Effect of hippuric acid pre-treatment on acidic phospholipids of LPS plus IFNγ-stimulated mouse macrophages

Bone marrow-derived macrophages from mice were pre-treated with hippuric acid, a glycine-conjugated aromatic metabolite produced with help from gut microbes, and then stimulated for 24 h with LPS plus IFNγ. They were compared with cells given the stimulation alone. Lipids were measured by negative-ion LC-MS/MS.

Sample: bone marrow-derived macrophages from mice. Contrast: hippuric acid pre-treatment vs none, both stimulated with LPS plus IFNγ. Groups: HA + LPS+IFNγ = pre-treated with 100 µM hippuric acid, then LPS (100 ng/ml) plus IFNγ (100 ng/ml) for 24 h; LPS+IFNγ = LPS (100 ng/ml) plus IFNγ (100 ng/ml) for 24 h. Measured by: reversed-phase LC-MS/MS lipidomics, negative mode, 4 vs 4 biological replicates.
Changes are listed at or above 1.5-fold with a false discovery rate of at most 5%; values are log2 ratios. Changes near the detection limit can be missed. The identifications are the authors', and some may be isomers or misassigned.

Of 233 compounds tested, 2 were higher and 6 lower in “HA + LPS+IFNγ” than in “LPS+IFNγ”.

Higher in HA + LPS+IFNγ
PG 19:1_20:4: +0.8, 4/4 agree; PA 18:2_21:1: +0.6, 4/4 agree.

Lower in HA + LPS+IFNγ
PE 16:0_14:0: -1.1, 4/4 agree; PI 18:1_14:1: -0.9, 4/4 agree; PG 17:0_18:1: -0.8, 4/4 agree; PE O-16:2_20:4: -0.8, 4/4 agree; PE 20:1_18:1: -0.7, 4/4 agree; PI 14:1_18:0: -0.6, 4/4 agree.

Ten species pass the test for a difference. Most are lipids that LPS plus IFNγ shifts strongly, such as PE 16:0_14:0, PI 18:1_14:1 and PE 20:1_18:1, which stimulation raises, and PI O-18:3_17:0, which it lowers, so hippuric acid here mainly tempers part of the stimulation-induced remodelling.